NUDCD1 NudC domain-containing protein 1, Homo sapiens (entries 1 to 268 of 805)

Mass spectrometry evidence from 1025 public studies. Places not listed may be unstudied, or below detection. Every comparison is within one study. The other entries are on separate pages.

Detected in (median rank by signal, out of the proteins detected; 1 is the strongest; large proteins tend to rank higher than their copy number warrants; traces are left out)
* KBM-7 cells: rank 380 of 7500 (1 study)
* osteosarcoma cells: rank 420 of 7100 (1 study)
* WaGa cells (Homo sapiens with Merkel cell polyomavirus): rank 390 of 4200 (1 study)
* LM2 cells: rank 560 of 7400 (1 study)
* mammary epithelial and breast cancer cell lines: rank 440 of 4300 (1 study)
* HCCLM3 cells: rank 520 of 5800 (1 study)
* NCI-H1568 cells: rank 590 of 7200 (1 study)
* MCF7 and T47D cells: rank 640 of 7400 (1 study)
* KG-1 cells: rank 610 of 6000 (1 study)
* OE33 cells: rank 550 of 4600 (2 studies, 330 to 780)
* CHP-212 cells: rank 360 of 1900 (1 study)
* stem cell-derived cerebral organoids: rank 630 of 5600 (1 study)
* prostate tumor orthograft (Homo sapiens with Mus musculus): rank 460 of 3000 (1 study)
* RKO cells: rank 630 of 5200 (9 studies, middle half 490 to 760)
* low-grade serous ovarian cancer cells: rank 500 of 3400 (1 study)
* H460 cells: rank 710 of 6500 (1 study)
* OVCAR-8 cells: rank 680 of 6000 (3 studies, 680 to 860)
* MEL202 R625G-DEG cells: rank 800 of 7900 (1 study)
* cultured breast cell line: rank 820 of 6900 (1 study)
* lymphoma cell lines: rank 950 of 9100 (1 study)
* giant cell tumor of bone cells: rank 850 of 7000 (1 study)
* ovarian clear cell carcinoma cells: rank 790 of 6100 (1 study)
* PeTa cells: rank 630 of 3700 (1 study)
* HFFF-TERT fibroblasts (Homo sapiens with human cytomegalovirus): rank 800 of 5800 (1 study)
* PSN1 cells: rank 1000 of 8900 (1 study)
* MEG-01 cells: rank 910 of 7300 (2 studies, 540 to 1300)
* cancer cell lines: rank 900 of 6600 (1 study)
* triple-negative breast cancer cells: rank 540 of 2300 (1 study)
* KG-1a cells: rank 880 of 6000 (1 study)
* KURAMOCHI cells: rank 820 of 5100 (1 study)
* ME-1 cells: rank 880 of 5800 (1 study)
* MOLM-13 cells: rank 810 of 4800 (4 studies, 690 to 960)
* brain endothelial cells: rank 1100 of 8500 (1 study)
* BT-549 cells: rank 910 of 5900 (4 studies, 800 to 1100)
* A673 cells: rank 920 of 5900 (2 studies, 830 to 1000)
* MKL-1 cells (Homo sapiens with Merkel cell polyomavirus): rank 760 of 3900 (1 study)
* naive pluripotent stem cells: rank 790 of 4300 (1 study)
* HEL92.1.7 cells: rank 940 of 5800 (1 study)
* LS180 cells: rank 1300 of 11000 (1 study)
* OV81.2 cells: rank 1000 of 7200 (1 study)
* bladder cancer cell lines: rank 860 of 4900 (1 study)
* limbal epithelial stem cells: rank 790 of 4100 (1 study)
* A1847 cells: rank 820 of 4400 (1 study)
* 1321N1 cells: rank 1300 of 11000 (1 study)
* trophectoderm-like cells: rank 1200 of 8600 (1 study)
* C-28/I2 cells: rank 770 of 3800 (1 study)
* QH cells: rank 750 of 3500 (1 study)
* SW1463 cells: rank 1200 of 8600 (1 study)
* D283 Med cells: rank 1200 of 9600 (1 study)
* LPS141 cells: rank 1200 of 8200 (1 study)
* MDA-MB-231-LM2 cells: rank 960 of 5600 (1 study)
* bone marrow stromal stem cells: rank 780 of 3700 (1 study)
* NCI-H660 cells: rank 1300 of 9500 (1 study)
* Patu-T cells: rank 680 of 2800 (1 study)
* PC-3 cells: rank 1000 of 5800 (10 studies, middle half 870 to 1300)
* SIG-M5 cells: rank 1000 of 5800 (1 study)
* MCF7-TR cells: rank 740 of 3100 (1 study)
* EGI-1 cells: rank 1000 of 5800 (1 study)
* LP-1 cells: rank 1200 of 8100 (1 study)
* cultured cancer cells: rank 1200 of 8300 (1 study)
* PC-3 and PC-3M cells: rank 700 of 2600 (1 study)
* SCaBER cells: rank 1000 of 5400 (1 study)
* SNU-C5 cells (Homo sapiens with Escherichia coli): rank 1300 of 9100 (1 study)
* COR-L24 cells: rank 1300 of 8500 (1 study)
* NALM-6 cells: rank 1300 of 8100 (1 study)
* RS4;11 cells: rank 1100 of 5800 (1 study)
* lung endothelial cells: rank 1300 of 8500 (1 study)
* SH-SY5Y cells: rank 1200 of 7100 (15 studies, middle half 1100 to 1900)
* NIH:OVCAR-3 cells: rank 1000 of 4900 (1 study)
* 1BR3-hTERT cells: rank 1200 of 7400 (1 study)
* trophoblast stem cells: rank 1000 of 5200 (2 studies, 360 to 1700)
* SK-MEL-2 cells: rank 1300 of 8000 (1 study)
* Panc-1 cells: rank 1100 of 5600 (8 studies, middle half 1000 to 1200)
* SNU-C5 cells: rank 1300 of 8000 (1 study)
* bone marrow plasma cells: rank 1100 of 5900 (1 study)
* MDA-MB-231 cells: rank 990 of 4500 (33 studies, middle half 760 to 1300)
* bone marrow mesenchymal stem cells: rank 1100 of 5500 (2 studies)
* SK-MEL-147 cells: rank 1300 of 8000 (1 study)
* ES-2 cells: rank 1000 of 4800 (1 study)
* GP2d cells: rank 1200 of 6200 (1 study)
* thyroid gland: rank 960 of 4100 (2 studies, 150 to 1800)
* HUVEC: rank 1200 of 6300 (6 studies, 1000 to 3000)
* iPSC-derived neuronal cells: rank 1300 of 7600 (1 study)
* kidney endothelial cells: rank 1400 of 8500 (1 study)
* T-ALL cells: rank 1300 of 7500 (1 study)
* pancreatic stellate cells: rank 990 of 4200 (1 study)
* umbilical vein endothelial cells: rank 1100 of 5600 (4 studies, 1000 to 2600)
* U1 cells (Homo sapiens with Human immunodeficiency virus 1): rank 1200 of 6400 (1 study)
* EOL-1 cells: rank 1200 of 5900 (1 study)
* UT-7 cells: rank 1200 of 5900 (1 study)
* GSC456 glioblastoma stem cells: rank 1300 of 7000 (1 study)
* placenta barrier model: rank 1300 of 7000 (1 study)
* kidney tubular epithelial cells: rank 1500 of 9200 (1 study)
* UM-UC-3 cells: rank 1000 of 4100 (2 studies, 800 to 1200)
* cardiac endothelial cells: rank 1400 of 8400 (1 study)
* liver endothelial cells: rank 1400 of 8400 (1 study)
* A549-hACE2 cells (Homo sapiens with Severe acute respiratory syndrome coronavirus 2): rank 1300 of 6700 (1 study)
* MFM223 and MDA-MB-231 cells: rank 1300 of 6900 (1 study)
* OCI-Ly1 cells: rank 1400 of 7900 (1 study)
* HFFF2 cells (Homo sapiens with Human betaherpesvirus 5): rank 1300 of 6800 (1 study)
* A2780 cells: rank 1400 of 7300 (3 studies, 1100 to 1600)
* dermal microvascular endothelial cells: rank 1300 of 6700 (2 studies, 1100 to 1500)
* AML cells: rank 1200 of 5800 (4 studies, 920 to 2100)
* K562 cells: rank 1200 of 5900 (24 studies, middle half 1000 to 1600)
* KM12SM cells: rank 1300 of 6700 (1 study)
* cancer-associated fibroblasts: rank 1300 of 6700 (2 studies, 1100 to 1600)
* MV4-11 cells: rank 1300 of 6300 (6 studies, 700 to 1700)
* SCC13 cells: rank 1100 of 4400 (1 study)
* MCF7 cells: rank 1100 of 4600 (31 studies, middle half 790 to 1400)
* SK-N-BE(2) cells (Homo sapiens with Human alphaherpesvirus 3): rank 1200 of 5600 (1 study)
* A431 cells: rank 1300 of 6200 (4 studies, 1100 to 1800)
* endothelial cells: rank 1100 of 4300 (1 study)
* A-498 cells: rank 1200 of 5300 (2 studies, 1000 to 1400)
* neuroblastoma cells: rank 1000 of 3800 (1 study)
* Merkel cell carcinoma xenograft tumor (Homo sapiens with Mus musculus): rank 1700 of 11000 (1 study)
* A549-hACE2 cells: rank 1400 of 6700 (1 study)
* SEM cells: rank 1500 of 8100 (1 study)
* HCT116 cells: rank 1200 of 5300 (33 studies, middle half 860 to 1500)
* UPMD2 cells: rank 940 of 3200 (1 study)
* PL-21 cells: rank 1300 of 5700 (1 study)
* choroid plexus organoids: rank 1300 of 6300 (1 study)
* LUHMES cells: rank 1200 of 4700 (2 studies, 890 to 1400)
* imBMEP-A cells: rank 1000 of 3500 (1 study)
* induced pluripotent stem cells: rank 1400 of 7200 (19 studies, middle half 1200 to 1500)
* HT-29 cells: rank 1500 of 7500 (5 studies, 310 to 2700)
* SET-2 cells: rank 1300 of 5900 (1 study)
* NCI-H1650 cells: rank 980 of 3300 (1 study)
* blood outgrowth endothelial cells: rank 1600 of 8300 (1 study)
* fibroblasts (Homo sapiens with human cytomegalovirus): rank 1400 of 6600 (1 study)
* osteoblasts: rank 1500 of 7100 (1 study)
* OCI-AML5 cells: rank 1300 of 5900 (1 study)
* BLM cells: rank 1500 of 7700 (1 study)
* neural stem cells: rank 1600 of 8400 (2 studies)
* T24 cells: rank 1300 of 5700 (3 studies, 430 to 1800)
* pluripotent stem cells: rank 1300 of 5600 (1 study)
* H1299 cells: rank 1500 of 7300 (3 studies, 970 to 1800)
* SW1990 cells: rank 1500 of 7000 (1 study)
* Hs 578T cells: rank 1300 of 5600 (2 studies, 1300 to 1400)
* EA.hy926 cells: rank 1600 of 7900 (2 studies, 1400 to 1700)
* A375R cells: rank 1300 of 5600 (1 study)
* MDA-MB-468 cells: rank 1400 of 6200 (4 studies, 1000 to 1800)
* endothelial colony forming cells: rank 1600 of 8300 (1 study)
* EBC-1 cells: rank 1300 of 5000 (2 studies, 1000 to 1500)
* iPSC-derived cardiac cells: rank 1500 of 6800 (1 study)
* iPSC-derived neural cells: rank 1600 of 8300 (1 study)
* mesangial cells: rank 1500 of 6800 (1 study)
* DU145 cells: rank 1400 of 6200 (2 studies)
* ECRF24 cells: rank 1000 of 3300 (1 study)
* brain microvascular endothelial cells: rank 1200 of 4900 (5 studies, 1000 to 1400)
* AC16 cells: rank 1400 of 6500 (2 studies, 1300 to 1600)
* HFFF-TERT fibroblasts (Homo sapiens with Vaccinia virus): rank 1500 of 6900 (2 studies)
* OCI-AML2 cells: rank 1300 of 5200 (2 studies, 1200 to 1500)
* low-grade serous ovarian carcinoma cell lines: rank 1300 of 5500 (1 study)
* Calu-3 cells (Homo sapiens with Severe acute respiratory syndrome coronavirus 2): rank 1600 of 7400 (4 studies, 1500 to 1700)
* SK-N-BE(2) cells: rank 1500 of 6600 (2 studies, 1400 to 1600)
* BT-474 cells: rank 1400 of 5800 (4 studies, 840 to 1800)
* IGROV1 cells: rank 1300 of 5200 (1 study)
* HL-60 cells: rank 1300 of 5400 (5 studies, 970 to 3000)
* HFFF-TERT fibroblasts: rank 1500 of 6900 (2 studies, 1400 to 1600)
* A375 cells: rank 1400 of 5900 (14 studies, middle half 1200 to 1900)
* GAMG cells: rank 1500 of 7000 (2 studies, 1500 to 1600)
* NCI-H838 cells: rank 1000 of 3100 (1 study)
* iPSC-derived cardiomyocyte differentiation culture: rank 1200 of 4400 (1 study)
* HAP1 cells: rank 1500 of 7000 (12 studies, middle half 1400 to 2000)
* SUIT-2 cells: rank 880 of 2300 (2 studies, 690 to 1100)
* HT-1080 cells: rank 1300 of 5000 (5 studies, 1100 to 1800)
* pancreatic cancer cells: rank 1600 of 7000 (2 studies, 1500 to 1600)
* 143B cells: rank 1200 of 4500 (1 study)
* Jurkat cells: rank 1500 of 6300 (16 studies, middle half 1100 to 1800)
* H441 cells: rank 1600 of 7700 (2 studies, 1400 to 1900)
* T2 cells: rank 1300 of 4700 (1 study)
* BEAS-2B cells: rank 1400 of 5200 (2 studies, 990 to 1700)
* cholangiocytes: rank 1600 of 7500 (1 study)
* U251 cells: rank 1400 of 5400 (3 studies, 810 to 1900)
* tumor pericytes: rank 1400 of 5600 (1 study)
* aortic endothelial cells: rank 1500 of 6100 (2 studies, 1200 to 1700)
* SW480 cells: rank 1600 of 6700 (8 studies, middle half 1400 to 2100)
* lentoid bodies: rank 1800 of 8700 (1 study)
* AsPC-1 cells: rank 1200 of 4000 (3 studies, 1100 to 1600)
* A549 cells (Homo sapiens with Influenza B virus): rank 1400 of 5300 (1 study)
* Ewing sarcoma cells: rank 1600 of 7300 (1 study)
* iPSC-derived myoblasts: rank 1500 of 5700 (1 study)
* BJ-5ta cells: rank 1500 of 6400 (1 study)
* gingival fibroblasts (Homo sapiens with Human alphaherpesvirus 1): rank 1400 of 5200 (1 study)
* liver sinusoidal endothelial cells: rank 1600 of 6800 (1 study)
* colon cancer cells: rank 1500 of 6100 (1 study)
* PL45 cells: rank 960 of 2500 (1 study)
* mobilized peripheral blood CD34+ cells: rank 1800 of 8300 (1 study)
* T cells: rank 1200 of 3900 (6 studies, 740 to 2500)
* SU.86.86 cells: rank 1700 of 7900 (1 study)
* VL-17A cells: rank 1500 of 6100 (1 study)
* KYSE-270 cells: rank 1800 of 8300 (1 study)
* SW620 cells: rank 1600 of 6700 (4 studies, 1500 to 1900)
* hTERT RPE-1 cells: rank 1700 of 7100 (3 studies, 900 to 1900)
* HPNE cells: rank 1400 of 4900 (1 study)
* CD8+ CAR-T cells: rank 1600 of 6400 (1 study)
* N/TERT keratinocytes: rank 1300 of 4700 (1 study)
* SNU-423 cells: rank 1600 of 6600 (1 study)
* ACHN cells: rank 1200 of 3400 (1 study)
* hematopoietic stem cells: rank 1200 of 3500 (1 study)
* Panc 10.05 cells: rank 1500 of 5500 (1 study)
* A549 cells (Homo sapiens with Human adenovirus C serotype 5): rank 1500 of 5600 (1 study)
* HPB-ALL cells: rank 1100 of 3200 (1 study)
* embryonic stem cells: rank 1700 of 7100 (6 studies, 1100 to 1900)
* Ramos cells: rank 1300 of 4500 (5 studies, 1000 to 2500)
* H9 embryonic stem cells: rank 1300 of 4600 (1 study)
* Calu-3 cells: rank 1700 of 7400 (2 studies, 1500 to 2000)
* AMO-1 cells: rank 1500 of 5300 (1 study)
* leukemic stem/progenitor cells: rank 1800 of 7800 (1 study)
* A549 cells: rank 1600 of 6300 (25 studies, middle half 1300 to 1800)
* MOLT-4 cells: rank 1500 of 5600 (2 studies, 1400 to 1600)
* HPAF-II cells: rank 1200 of 3800 (2 studies, 1200 to 1300)
* ALL-SIL cells: rank 1200 of 3300 (1 study)
* MCF10A cells: rank 1500 of 5600 (9 studies, middle half 1300 to 1900)
* NCI-H2030 cells: rank 1600 of 6500 (2 studies, 1600 to 1700)
* U2OS cells: rank 1400 of 5000 (19 studies, middle half 1100 to 1600)
* U937 cells: rank 1500 of 5400 (6 studies, 1200 to 2400)
* SK-N-BE(2)-C cells: rank 1400 of 4700 (1 study)
* SaOS-2 cells: rank 1500 of 5400 (2 studies, 1300 to 1700)
* NB1 cells: rank 1900 of 8300 (2 studies, 1200 to 2500)
* gastric cancer cell lines: rank 1800 of 7500 (1 study)
* PLB-985 cells: rank 1600 of 5900 (1 study)
* HPAC cells: rank 1000 of 2400 (3 studies, 960 to 1300)
* KM12C cells: rank 1700 of 6800 (1 study)
* THP-1 cells (Homo sapiens with Semliki Forest virus): rank 1500 of 4900 (1 study)
* A549 cells (Homo sapiens with Simian adenovirus Y25 with Severe acute respiratory syndrome coronavirus 2): rank 1700 of 6400 (1 study)
* vertebra bone marrow: rank 1500 of 5400 (1 study)
* PNT1A cells: rank 1500 of 5300 (1 study)
* H226 cells: rank 1200 of 3100 (1 study)
* A549 cells (Homo sapiens with Influenza A virus): rank 1800 of 7100 (4 studies, 1500 to 1900)
* LS1034 cells: rank 1800 of 7900 (1 study)
* SK-HEP-1 cells: rank 1300 of 3600 (1 study)
* iPSC-derived midbrain progenitor cells: rank 1700 of 6700 (1 study)
* CD4+ T cells: rank 1800 of 7700 (3 studies, 1700 to 3600)
* KARPAS-45 cells: rank 1200 of 3400 (1 study)
* WM239A cells: rank 1800 of 7200 (1 study)
* MUTZ-3 cells: rank 1400 of 4200 (1 study)
* temporal cortex: rank 1500 of 5300 (1 study)
* AC16 cells (Homo sapiens with Severe acute respiratory syndrome coronavirus 2): rank 1400 of 4400 (1 study)
* OVCAR-3 cells: rank 2000 of 8700 (2 studies, 1700 to 2200)
* A431/CCKBR cells: rank 1300 of 3500 (1 study)
* SUIT-2.028 cells: rank 880 of 1700 (1 study)
* SUM159PT cells: rank 1600 of 5600 (5 studies, 1000 to 1900)
* HUVEC-CS cells: rank 1600 of 5900 (1 study)
* testis: rank 1600 of 5700 (1 study)
* UPMM3 cells: rank 1200 of 3200 (1 study)
* ML-2 cells: rank 1600 of 5800 (1 study)
* CCRF-CEM cells: rank 1300 of 3600 (1 study)
* differentiated neural progenitor cells: rank 1600 of 5900 (1 study)
* HEL cells: rank 1600 of 5500 (1 study)
* SeAx cells: rank 1300 of 3500 (1 study)
* RPE1 cells: rank 1500 of 4600 (3 studies, 990 to 1700)
* QBI-293 cells: rank 1800 of 7000 (1 study)
* SK-BR-3 cells: rank 1600 of 5700 (2 studies, 1500 to 1800)
* internal thoracic artery endothelial cells: rank 1200 of 3000 (1 study)
* SKM-1 cells: rank 1700 of 6000 (1 study)
* HFFF2 cells: rank 1800 of 6700 (1 study)
* AGS cells: rank 1600 of 5300 (3 studies, 1500 to 2100)
* coronary artery endothelial cells: rank 1500 of 4700 (3 studies, 1200 to 1600)
* colorectal cancer organoids: rank 1800 of 6300 (2 studies, 1400 to 2100)
* lymphoblastoid cells: rank 1300 of 3600 (2 studies, 910 to 1700)
* 22Rv1 cells: rank 1700 of 5600 (6 studies, 1100 to 2800)
* JHOC-5 cells: rank 1800 of 6900 (2 studies, 1000 to 2600)
* H1688 cells: rank 1000 of 2200 (1 study)
* Flp-In T-REx 293 cells: rank 2000 of 8300 (1 study)
* NLF cells: rank 1300 of 3600 (1 study)
* Kasumi-1 cells: rank 1500 of 4500 (3 studies, 900 to 1500)
* RD cells: rank 2000 of 7700 (2 studies, 1500 to 2400)